Sus scrofa Collagen type VI alpha 2 chain (COL6A2)

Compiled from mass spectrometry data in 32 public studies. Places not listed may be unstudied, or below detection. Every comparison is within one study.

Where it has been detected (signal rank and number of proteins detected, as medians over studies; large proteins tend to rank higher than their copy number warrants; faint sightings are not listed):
• lung  rank 16 of 2800 (2 studies, 4 to 29)
• artery  rank 18 of 2100 (1 study)
• breast  rank 24 of 2200 (1 study)
• longissimus dorsi muscle  rank 48 of 5100 (1 study)
• endometrium  rank 110 of 5100 (1 study)
• lung  rank 100 of 4200 (2 studies, 31 to 180)
• lung lower lobe  rank 90 of 3200 (1 study)
• lung upper lobe  rank 100 of 2900 (1 study)
• cartilage  rank 18 of 54 (1 study)
• heart  rank 160 of 2400 (1 study)
• articular cartilage  rank 80 of 520 (1 study)
• right atrium  rank 270 of 5200 (1 study)
• left atrium  rank 280 of 5200 (1 study)
• anterior pituitary cells  rank 400 of 6400 (1 study)
• kidney  rank 290 of 3300 (1 study)
• pancreas  rank 410 of 6500 (2 studies, 250 to 570)
• right ventricle  rank 380 of 5000 (1 study)
• fermented sausage (Sus scrofa with Lactococcus lactis)  rank 250 of 1900 (1 study)
• heart left ventricle  rank 280 of 2400 (2 studies, 240 to 320)
• left ventricle  rank 430 of 5000 (1 study)
• skeletal muscle  rank 300 of 1900 (2 studies, 190 to 410)
• granulosa cells  rank 620 of 3100 (1 study)
• liver  rank 980 of 3700 (2 studies, 630 to 1300)
• jejunum (Sus scrofa domesticus with Porcine epidemic diarrhea virus)  rank 700 of 1300 (1 study)
• glomerulus  rank 730 of 1400 (1 study)
• jejunum  rank 740 of 1300 (1 study)
• airway leukocytes  rank 1300 of 2400 (1 study)
• proximal colon  rank 2100 of 3500 (1 study)

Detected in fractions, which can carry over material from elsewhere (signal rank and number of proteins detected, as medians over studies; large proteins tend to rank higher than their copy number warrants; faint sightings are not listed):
• breast, decellularized extracellular matrix  rank 3 of 1300 (1 study)
• small intestine, decellularized extracellular matrix  rank 3 of 320 (1 study)
• artery, decellularized extracellular matrix  rank 9 of 2400 (1 study)
• esophagus, decellularized extracellular matrix  rank 2 of 93 (1 study)
• small intestine, extracellular matrix  rank 6 of 700 (1 study)
• adrenal cortex, extracellular matrix  rank 2 of 66 (1 study)
• heart, extracellular matrix  rank 8 of 530 (1 study)
• stomach, decellularized extracellular matrix  rank 12 of 310 (1 study)
• stomach, extracellular matrix  rank 25 of 560 (1 study)
• skin, decellularized extracellular matrix  rank 5 of 22 (1 study)
• liver, microsomes  rank 340 of 1600 (1 study)

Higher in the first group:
• 360 days vs 60 days of age, in backfat of Ningxiang barrow pigs: 2.1x (n=3)
• abdominal sepsis with early APRV vs sham laparotomy, in blood plasma of female Yorkshire pigs depleted of abundant proteins, 36 h into the experiment: 1.7x (n=4)

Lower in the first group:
• 6 months vs 0 months old, large-body Lijiang pigs, in longissimus dorsi muscle of large-body Lijiang pigs: 2.1x (n=3)
• 6 months vs 0 months old, small-body Lijiang pigs, in longissimus dorsi muscle of small-body Lijiang pigs: 2.2x (n=3)
• endpoint after lavage and harmful ventilation vs before injury, in lung biopsies of anaesthetised Yorkshire pigs: 7.4x (n=2)

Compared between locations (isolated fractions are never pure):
• jejunum vs proximal colon, in gastrointestinal mucus of adult pig: 1.8x lower (n=3)